## SNRNP40 – U5 small nuclear ribonucleoprotein 40 kDa protein in Bos taurus

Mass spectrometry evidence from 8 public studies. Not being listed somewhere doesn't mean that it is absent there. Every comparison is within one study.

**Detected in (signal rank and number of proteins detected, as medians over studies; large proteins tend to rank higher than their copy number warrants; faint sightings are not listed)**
peripheral blood lymphocytes [#750 of 1900 (1 study)]
MDBK cells [#1100 of 3100 (1 study)]
MDBK cells (Bos taurus with Caprine alphaherpesvirus 1) [#1100 of 3100 (1 study)]
myoblasts [#1500 of 4800 (1 study)]
anterior pituitary [#1500 of 3800 (1 study)]
rumen epithelium [#1900 of 3000 (1 study)]
arcuate nucleus [#2600 of 4300 (1 study)]
granulosa cells [#2600 of 4100 (1 study)]

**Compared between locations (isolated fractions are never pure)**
Bos taurus decellularized extracellular matrix | endometrium vs oviduct | 2.2-fold higher (n=10)